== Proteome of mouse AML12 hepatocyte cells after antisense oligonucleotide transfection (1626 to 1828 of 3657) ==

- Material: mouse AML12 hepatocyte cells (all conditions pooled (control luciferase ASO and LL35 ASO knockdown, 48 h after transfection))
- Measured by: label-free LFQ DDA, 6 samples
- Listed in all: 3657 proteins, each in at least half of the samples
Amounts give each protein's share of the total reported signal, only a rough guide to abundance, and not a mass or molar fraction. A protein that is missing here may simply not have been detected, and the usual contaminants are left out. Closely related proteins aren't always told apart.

gene,description,share (ppm)
Rer1,Protein RER1,94
Ppp1r12a,Protein phosphatase 1 regulatory subunit 12A,94
Btf3l4,Transcription factor BTF3 homolog 4,94
Snx5,Sorting nexin-5,94
Ahsa2,Activator of 90 kDa heat shock protein ATPase homolog 2,93
Dnajc10,DnaJ homolog subfamily C member 10,93
Map1lc3b/Map1lc3a,Microtubule-associated protein 1 light chain 3 beta,93
Eml2,Echinoderm microtubule-associated protein-like 2,93
Eci2,Enoyl-CoA delta isomerase 2,93
Vrk1,Serine/threonine-protein kinase VRK1,93
Nup35,Nucleoporin NUP35,93
Ndufa2,NADH dehydrogenase [ubiquinone] 1 alpha subcomplex subunit 2,93
Nmd3,60S ribosomal export protein NMD3,93
Itga6,Integrin alpha-6,93
Mta1,Metastasis-associated protein MTA1,93
Vamp7,Vesicle-associated membrane protein 7,93
Ctsc,Dipeptidyl peptidase 1,93
Wdr82,WD repeat-containing protein 82,93
Alad,Delta-aminolevulinic acid dehydratase,93
Septin8,Septin-8,93
Atp6v1f,V-type proton ATPase subunit F,92
Gnl3,Guanine nucleotide-binding protein-like 3,92
Lactb2,Endoribonuclease LACTB2,92
Atp6v1d,V-type proton ATPase subunit D,92
Sart1,U4/U6.U5 tri-snRNP-associated protein 1,92
Crot,Peroxisomal carnitine O-octanoyltransferase,92
Eif2b2,Translation initiation factor eIF2B subunit beta,92
Cpsf6,Cleavage and polyadenylation specificity factor subunit 6,92
Pdcd4,Programmed cell death protein 4,92
Fads3,Fatty acid desaturase 3,92
Ptpa,Serine/threonine-protein phosphatase 2A activator,92
Atg7,Ubiquitin-like modifier-activating enzyme ATG7,92
Rnmt,mRNA cap guanine-N(7) methyltransferase,92
Dnajc8,DnaJ homolog subfamily C member 8,91
Smarca4,SWI/SNF-related matrix-associated actin-dependent regulator of chromatin subfamily A member 4,91
Dcun1d1,DCN1-like protein 1,91
Ppp1r18,Phostensin,91
Prkag1,5'-AMP-activated protein kinase subunit gamma-1,91
Ccar1,Cell division cycle and apoptosis regulator protein 1,91
Lrrfip1,Leucine-rich repeat flightless-interacting protein 1,91
Plcb3,"1-phosphatidylinositol 4,5-bisphosphate phosphodiesterase beta-3",91
Cbx1,Chromobox protein homolog 1,91
Mindy1,Ubiquitin carboxyl-terminal hydrolase MINDY-1,91
Ppme1,Protein phosphatase methylesterase 1,91
Msto1,Protein misato homolog 1,91
Mtx2,Metaxin-2,91
Comt,Catechol O-methyltransferase,91
Arf6,ADP-ribosylation factor 6,91
Bad,Bcl2-associated agonist of cell death,91
Nup214,Nuclear pore complex protein Nup214,91
Nup107,Nuclear pore complex protein Nup107,91
Ccs,Copper chaperone for superoxide dismutase,91
Apmap,Adipocyte plasma membrane-associated protein,91
Ap2a1,AP-2 complex subunit alpha-1,90
Gna11,Guanine nucleotide-binding protein subunit alpha-11,90
Dnm1l,Dynamin-1-like protein,90
Clptm1,Putative lipid scramblase CLPTM1,90
Ppm1a,Protein phosphatase 1A,90
Wdr74,WD repeat-containing protein 74,90
Specc1,Cytospin-B,90
Myo6,Unconventional myosin-VI,90
Tbl3,Transducin beta-like protein 3,90
Fbxo6,F-box only protein 6,90
Rrm1,Ribonucleoside-diphosphate reductase large subunit,90
Cisd1,CDGSH iron-sulfur domain-containing protein 1,90
Bysl,Bystin,90
Smarcc1,SWI/SNF complex subunit SMARCC1,90
Abcb7,"Iron-sulfur clusters transporter ABCB7, mitochondrial",90
Cyfip1,Cytoplasmic FMR1-interacting protein 1,90
Golgb1,Golgin B1,89
Myo15b,Myosin XVB,89
Diaph1,Protein diaphanous homolog 1,89
Ndufv3,NADH:ubiquinone oxidoreductase core subunit V3,89
Atxn10,Ataxin-10,89
Mmut,"Methylmalonyl-CoA mutase, mitochondrial",89
Nat10,RNA cytidine acetyltransferase,89
Smarca5,SWI/SNF-related matrix-associated actin-dependent regulator of chromatin subfamily A member 5,89
Ube3a,Ubiquitin-protein ligase E3A,89
Hacd3,Very-long-chain (3R)-3-hydroxyacyl-CoA dehydratase 3,89
Pmm2,Phosphomannomutase 2,89
Nqo2,Ribosyldihydronicotinamide dehydrogenase [quinone],89
RO60,RNA-binding protein Ro60,89
Flot2,Flotillin-2,89
Mycbp,c-Myc-binding protein,89
Mrpl18,Large ribosomal subunit protein uL18m,89
Rnps1,RNA-binding protein with serine-rich domain 1,88
Btaf1,B-TFIID TATA-box binding protein associated factor 1,88
Oga,Protein O-GlcNAcase,88
Ufd1,Ubiquitin recognition factor in ER-associated degradation protein 1,88
Dsp,Desmoplakin,88
Bag3,BAG family molecular chaperone regulator 3,88
Ppp6c,Serine/threonine-protein phosphatase 6 catalytic subunit,88
Ckap5,Cytoskeleton-associated protein 5,88
Mrpl15,Large ribosomal subunit protein uL15m,88
Polr2a,DNA-directed RNA polymerase II subunit RPB1,88
Sh3glb1,Endophilin-B1,88
Atad2,ATPase family AAA domain-containing protein 2,87
Lsr,Lipolysis-stimulated lipoprotein receptor,87
Cdh2,Cadherin-2,87
Ccdc86,Coiled-coil domain-containing protein 86,87
Impdh1,Inosine-5'-monophosphate dehydrogenase 1,87
Pdzd8,PDZ domain-containing protein 8,87
Emc8,ER membrane protein complex subunit 8,87
Lamtor1,Ragulator complex protein LAMTOR1,87
S100a13,Protein S100-A13,87
Cpne3,Copine-3,87
Dnajb12,DnaJ homolog subfamily B member 12,87
Lgmn,Legumain,87
Cep55,Centrosomal protein of 55 kDa,87
Pdha1,"Pyruvate dehydrogenase E1 component subunit alpha, somatic form, mitochondrial",87
Hmgn5,High mobility group nucleosome-binding domain-containing protein 5,86
Atp6v1c1,V-type proton ATPase subunit C 1,86
Ddx46,Probable ATP-dependent RNA helicase DDX46,86
Smarcc2,SWI/SNF complex subunit SMARCC2,86
Gmppb,Mannose-1-phosphate guanylyltransferase catalytic subunit beta,86
Prpf6,Pre-mRNA-processing factor 6,86
Dpf2,Zinc finger protein ubi-d4,86
Psme2,Proteasome activator complex subunit 2,86
Ddx20,Probable ATP-dependent RNA helicase DDX20,86
Thoc1,THO complex subunit 1,86
Ik,Protein Red,86
Stam2,Signal transducing adapter molecule 2,86
Ebna1bp2,Probable rRNA-processing protein EBP2,85
Grhpr,Glyoxylate reductase/hydroxypyruvate reductase,85
Ftsj3,pre-rRNA 2'-O-ribose RNA methyltransferase FTSJ3,85
Gps1,COP9 signalosome complex subunit 1,85
Uba6,Ubiquitin-like modifier-activating enzyme 6,85
Sec63,Translocation protein SEC63 homolog,85
Prkab1,5'-AMP-activated protein kinase subunit beta-1,85
Ivns1abp,Influenza virus NS1A-binding protein homolog,85
Ears2,"Nondiscriminating glutamyl-tRNA synthetase EARS2, mitochondrial",85
Dennd10,DENN domain-containing protein 10,85
Gatad2a,Transcriptional repressor p66 alpha,84
Tex10,Testis-expressed protein 10,84
Rpp30,Ribonuclease P protein subunit p30,84
Ndufs2,"NADH dehydrogenase [ubiquinone] iron-sulfur protein 2, mitochondrial",84
Exosc4,Exosome complex component RRP41,84
Lss,Lanosterol synthase,84
Larp4,La-related protein 4,84
Prim1,DNA primase small subunit,84
Pold1,DNA polymerase delta catalytic subunit,84
Usp7,Ubiquitin carboxyl-terminal hydrolase 7,84
Nop14,Nucleolar protein 14,84
Commd2,COMM domain-containing protein 2,84
Cnot9,CCR4-NOT transcription complex subunit 9,84
Eed,Polycomb protein EED,84
Asl,Argininosuccinate lyase,84
Hikeshi,Protein Hikeshi,83
Ncapg,"Non-SMC condensin I complex, subunit G",83
Eps15l1,Epidermal growth factor receptor substrate 15-like 1,83
Lad1,Ladinin-1,83
Rfc2,Replication factor C subunit 2,83
Ndufv2,"NADH dehydrogenase [ubiquinone] flavoprotein 2, mitochondrial",83
Xpo5,Exportin-5,83
Slc4a4,Electrogenic sodium bicarbonate cotransporter 1,83
Mrps10,Small ribosomal subunit protein uS10m,83
Ndufa9,"NADH dehydrogenase [ubiquinone] 1 alpha subcomplex subunit 9, mitochondrial",83
Oxsr1,Serine/threonine-protein kinase OSR1,83
Pspc1,Paraspeckle component 1,83
Atrx,Transcriptional regulator ATRX,83
Nob1,RNA-binding protein NOB1,83
Llgl2,LLGL scribble cell polarity complex component 2,83
Wbp2,WW domain-binding protein 2,83
Txndc12,Thioredoxin domain-containing protein 12,82
Ano6,Anoctamin-6,82
Custos,Protein CUSTOS,82
Pdcd10,Programmed cell death protein 10,82
Rrp7a,Ribosomal RNA-processing protein 7 homolog A,82
Cfl2,Cofilin-2,82
Tsnax,Translin-associated protein X,81
Akr7a2,Aflatoxin B1 aldehyde reductase member 2,81
Heatr1,HEAT repeat-containing protein 1,81
Slc25a11,Mitochondrial 2-oxoglutarate/malate carrier protein,81
Cops6,COP9 signalosome complex subunit 6,81
Snx12,Sorting nexin-12,81
Slc7a6,Y+L amino acid transporter 2,81
Pef1,Peflin,81
Atp13a1,Endoplasmic reticulum transmembrane helix translocase,81
Prrc2a,Protein PRRC2A,81
Plaur,Urokinase plasminogen activator surface receptor,81
Lima1,LIM domain and actin-binding protein 1,81
Yars1,"Tyrosine--tRNA ligase, cytoplasmic",80
Rbm17,Splicing factor 45,80
Nucb2,Nucleobindin-2,80
Pelp1,"Proline-, glutamic acid- and leucine-rich protein 1",80
Ppp2r1b,Serine/threonine-protein phosphatase 2A 65 kDa regulatory subunit A beta isoform,80
Hdac1,Histone deacetylase 1,80
Atp2b1,Plasma membrane calcium-transporting ATPase 1,80
Pdxk,Pyridoxal kinase,80
Ppfibp1,Liprin-beta-1,80
Ppip5k2,Inositol hexakisphosphate and diphosphoinositol-pentakisphosphate kinase 2,80
Armc10,Armadillo repeat-containing protein 10,80
Dglucy,"D-glutamate cyclase, mitochondrial",80
Ndufc2,NADH dehydrogenase [ubiquinone] 1 subunit C2,80
Papss1,Bifunctional 3'-phosphoadenosine 5'-phosphosulfate synthase 1,80
Prpf40a,Pre-mRNA-processing factor 40 homolog A,79
Rab9a,Ras-related protein Rab-9A,79
Dohh,Deoxyhypusine hydroxylase,79
Snx9,Sorting nexin-9,79
Tbcd,Tubulin-specific chaperone D,79
Ap3b1,AP-3 complex subunit beta-1,79
Lemd3,Inner nuclear membrane protein Man1,79
Lsm6,U6 snRNA-associated Sm-like protein LSm6,79